Clasp1 – CLIP-associating protein 1 in Mus musculus [Q80TV8] (entries 1 to 168 of 336)

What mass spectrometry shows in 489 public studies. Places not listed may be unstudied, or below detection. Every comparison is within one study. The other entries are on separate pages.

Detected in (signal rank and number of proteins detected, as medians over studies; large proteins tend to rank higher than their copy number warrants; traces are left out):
- embryo head; #300 of 7400 (1 study)
- cortical neurons (Mus musculus with West Nile virus); #280 of 4800 (1 study)
- thalamus; #380 of 8800 (1 study)
- spinal cord neural stem cells; #320 of 5400 (1 study)
- neocortex; #450 of 5100 (1 study)
- B16-F10 cells; #630 of 7400 (1 study)
- MH22a cells; #600 of 6300 (1 study)
- ML-1 cells; #700 of 7000 (1 study)
- RAW264.7 cells; #470 of 2800 (3 studies, 190 to 3100)
- somites; #840 of 7500 (1 study)
- anterior presomitic mesoderm; #850 of 7500 (1 study)
- diaphragm; #780 of 6100 (1 study)
- posterior presomitic mesoderm; #910 of 7400 (1 study)
- E0771 cells; #860 of 6000 (1 study)
- lymph node T cells; #940 of 7000 (1 study)
- cortical neurons; #830 of 5200 (8 studies, middle half 530 to 1100)
- dorsal root ganglion; #940 of 6600 (2 studies, 400 to 1500)
- activated CD4+ T cells; #790 of 4600 (2 studies, 530 to 1000)
- lung fibroblasts; #1000 of 7100 (1 study)
- LLC cells; #880 of 5500 (1 study)
- cultured hippocampal neurons; #800 of 4400 (1 study)
- cortical astrocytes; #980 of 6500 (1 study)
- B16 cells; #910 of 5600 (1 study)
- glomeruli; #1200 of 9700 (1 study)
- head; #950 of 5800 (1 study)
- prefrontal cortex; #940 of 5600 (4 studies, 730 to 1600)
- blood progenitor cells; #1300 of 8300 (1 study)
- embryonic cerebral cortex; #1100 of 6200 (2 studies, 1000 to 1200)
- NSC-34 cells; #1100 of 6300 (1 study)
- Th17 cells; #1100 of 6000 (1 study)
- embryo; #1100 of 5700 (1 study)
- cortical cultures (Mus musculus with Human alphaherpesvirus 1); #940 of 4100 (1 study)
- C2C12 cells; #1300 of 7200 (1 study)
- primary neurons; #1500 of 9200 (1 study)
- hypothalamus; #1200 of 6200 (4 studies, 700 to 1900)
- ventral tegmental area; #890 of 3200 (1 study)
- forebrain; #1400 of 7600 (1 study)
- Th2 cells; #1400 of 7200 (2 studies, 980 to 1800)
- cortical cultures; #1100 of 4200 (1 study)
- sciatic nerve; #1400 of 6400 (5 studies, 630 to 2200)
- MutuDC cells; #1400 of 6400 (1 study)
- spinal cord stem cell cultures; #1200 of 4900 (1 study)
- bone marrow pro/pre-B cells; #1100 of 4200 (1 study)
- induced regulatory T cells; #1100 of 3800 (1 study)
- mast cells; #1500 of 6600 (1 study)
- iKras PDAC cells; #1300 of 5100 (1 study)
- cardiac endothelial cells; #850 of 2100 (1 study)
- retinal progenitor cells; #1300 of 4700 (1 study)
- fibroblasts; #1500 of 6400 (2 studies, 1000 to 1900)
- tail tendon; #920 of 2300 (1 study)
- calvarial osteoblasts; #1300 of 4800 (1 study)
- N9 microglia; #1500 of 6300 (1 study)
- podocytes; #1400 of 5500 (2 studies, 1400 to 1500)
- muscle stem cells; #1500 of 5900 (2 studies)
- neural retina; #1500 of 6200 (2 studies, 1500 to 1600)
- adipose tissue; #1600 of 6500 (1 study)
- CGR8 cells; #1600 of 6000 (1 study)
- CLU177 cells; #1300 of 4100 (1 study)
- striatum; #1500 of 5700 (7 studies, 660 to 1900)
- LM3 cells; #1600 of 5800 (1 study)
- brain; #1500 of 5100 (35 studies, middle half 740 to 1800)
- neural progenitor cells; #1400 of 4600 (2 studies, 1200 to 1600)
- left atrium; #1500 of 5300 (2 studies, 1300 to 1700)
- cerebral cortex; #1500 of 5000 (13 studies, middle half 1000 to 1600)
- right atrium; #1600 of 5500 (2 studies, 1300 to 1800)
- brainstem; #1500 of 5000 (2 studies, 1400 to 1500)
- hippocampal neurons; #1900 of 8000 (1 study)
- spinal cord; #1200 of 3300 (5 studies, 820 to 2100)
- midbrain; #1500 of 5100 (1 study)
- pericytes; #1600 of 5000 (1 study)
- IMG microglial cells; #2000 of 7700 (2 studies, 1900 to 2100)
- lung tumor; #1600 of 5000 (2 studies, 1600 to 1700)
- pancreatic cancer cells; #1900 of 7100 (1 study)
- B cells; #1900 of 6800 (2 studies, 620 to 3200)
- cardiomyocytes; #1800 of 5800 (2 studies, 650 to 2900)
- heart; #1500 of 4100 (23 studies, middle half 1100 to 1900)
- KPK cells; #1400 of 3700 (1 study)
- tenocytes; #1900 of 6200 (1 study)
- cortex; #1800 of 5400 (2 studies, 1700 to 1800)
- hippocampus; #1600 of 4500 (36 studies, middle half 1200 to 2000)
- activated splenocytes; #1800 of 5000 (1 study)
- embryonic stem cells; #1800 of 5100 (22 studies, middle half 1500 to 2200)
- cardiac outflow tract; #2000 of 6200 (1 study)
- retina; #1700 of 4500 (11 studies, middle half 1200 to 2200)
- kidney glomerulus; #2300 of 8800 (1 study)
- inhibitory forebrain neurons; #1500 of 3800 (1 study)
- left ventricle; #1700 of 4800 (5 studies, 1000 to 2100)
- heart left ventricle; #1300 of 2900 (5 studies, 560 to 1700)
- gastruloids; #1800 of 5000 (1 study)
- right ventricle; #1800 of 4900 (3 studies, 1300 to 2100)
- liver sinusoidal endothelial cells; #2100 of 6500 (1 study)
- Hoxb8 progenitor cells; #1800 of 4800 (1 study)
- skin fibroblasts; #1900 of 5400 (1 study)
- thoracic aorta; #2300 of 7900 (1 study)
- corpus callosum; #1900 of 5100 (2 studies, 1500 to 2200)
- T cells; #2200 of 6800 (2 studies, 2000 to 2400)
- lymph node fibroblastic reticular cells; #1400 of 2800 (1 study)
- NIH-3T3 cells; #1900 of 4900 (7 studies, 1100 to 3300)
- embryonic fibroblasts; #2100 of 5900 (22 studies, middle half 1400 to 2400)
- cortico-hippocampal neurons; #1600 of 3800 (1 study)
- activated B cells; #2400 of 7800 (2 studies, 1900 to 2800)
- spermatogonia; #2100 of 5900 (2 studies, 1900 to 2200)
- glomerular endothelial cells; #1700 of 4000 (1 study)
- quadriceps muscle; #1800 of 4200 (2 studies, 1700 to 1800)
- pre-B cells; #1500 of 3100 (1 study)
- reticulocytes; #1400 of 2500 (1 study)
- bone marrow inflammatory monocytes; #2200 of 6700 (1 study)
- mixed forebrain culture; #1600 of 3300 (1 study)
- KP-1 cells; #1700 of 3600 (1 study)
- C2C12 myotubes; #1700 of 3800 (3 studies, 1600 to 2300)
- cerebellum; #2100 of 5700 (8 studies, middle half 2000 to 2300)
- Ba/F3 cells; #2100 of 5300 (2 studies, 1800 to 2300)
- bone marrow neutrophils; #1800 of 3800 (2 studies, 1500 to 2000)
- Pfa1 cells; #1800 of 4100 (1 study)
- MEF cells; #2100 of 5100 (1 study)
- mIMCD-3 cells; #2100 of 5100 (2 studies, 1800 to 2300)
- bone marrow monocytes; #1800 of 4100 (1 study)
- spleen; #2400 of 7000 (10 studies, middle half 1900 to 3000)
- pancreatic islets; #2500 of 7200 (4 studies, 1600 to 3800)
- Neuro-2a cells; #2400 of 6900 (3 studies, 2300 to 4000)
- naive CD4+ T cells; #1800 of 3800 (1 study)
- dentate gyrus; #1800 of 3800 (2 studies, 1600 to 2000)
- cytotoxic T cells; #2400 of 6600 (5 studies, 1700 to 2800)
- lung adenocarcinoma cells; #2200 of 5500 (1 study)
- astrocytes; #2400 of 6800 (2 studies, 1500 to 3400)
- lens; #1700 of 3100 (2 studies, 1400 to 1900)
- skeletal muscle; #1800 of 3800 (9 studies, middle half 1200 to 2100)
- muscle satellite cells; #1600 of 2700 (1 study)
- CD8+ T cells; #2500 of 6900 (8 studies, middle half 1700 to 3400)
- glomerulus; #2200 of 5100 (2 studies, 2100 to 2400)
- colon epithelial cells; #2300 of 5800 (4 studies, 2000 to 2900)
- lung neutrophils; #2000 of 4000 (2 studies, 1800 to 2100)
- spinal cord macrophages; #2900 of 8400 (1 study)
- bEnd.3 cells; #2300 of 5300 (2 studies, 1900 to 2700)
- bone marrow-derived macrophages; #2500 of 6300 (6 studies, 710 to 4300)
- T-cell blasts; #2000 of 4100 (1 study)
- cortical GFP-negative cells; #2100 of 4700 (1 study)
- MPC3 cells; #1600 of 2500 (1 study)
- mesangial cells; #1900 of 3500 (1 study)
- mini-oocytes; #2500 of 6000 (1 study)
- neural stem cells; #2000 of 4000 (3 studies, 820 to 2100)
- muscle; #1900 of 3500 (2 studies, 1700 to 2200)
- thymus; #2900 of 7900 (2 studies, 2800 to 3000)
- Hoxb8-FL cells; #1700 of 2600 (1 study)
- AML cells; #2400 of 5600 (1 study)
- preCFU-E bone marrow progenitors; #2200 of 4400 (1 study)
- Pfa1 embryonic fibroblasts; #1700 of 2800 (1 study)
- spleen B cells; #2500 of 5900 (2 studies, 2400 to 2700)
- pluripotent stem cells; #2800 of 7000 (1 study)
- nucleus accumbens; #2500 of 5400 (1 study)
- paw skin; #2800 of 6900 (2 studies, 2700 to 2900)
- testis; #2900 of 7200 (5 studies, 2000 to 3600)
- intestine; #3000 of 7600 (3 studies, 1700 to 3700)
- blood myeloid cells; #2600 of 6000 (1 study)
- colon; #2700 of 6100 (6 studies, 1700 to 3500)
- BMA3.1A7 cells; #2600 of 5500 (1 study)
- soleus muscle; #2400 of 5000 (3 studies, 1700 to 2500)
- muscle-tendon junction; #2000 of 3400 (1 study)
- kidney medullary cells; #2300 of 4200 (1 study)
- tibialis anterior muscle; #1900 of 3000 (1 study)
- liver endothelial cells; #2200 of 4100 (1 study)
- neuroblastoma tumor; #3200 of 8200 (2 studies, 2000 to 4400)
- lung; #2800 of 6300 (14 studies, middle half 2000 to 3400)
- round spermatids; #2800 of 6100 (2 studies, 2600 to 2900)
- hepatocytes; #3000 of 7100 (2 studies, 1400 to 4600)
- hepatoma cells; #3300 of 8600 (1 study)
- primary myoblasts; #2600 of 5000 (2 studies, 2200 to 3000)
- NCU10K cells; #2200 of 3600 (1 study)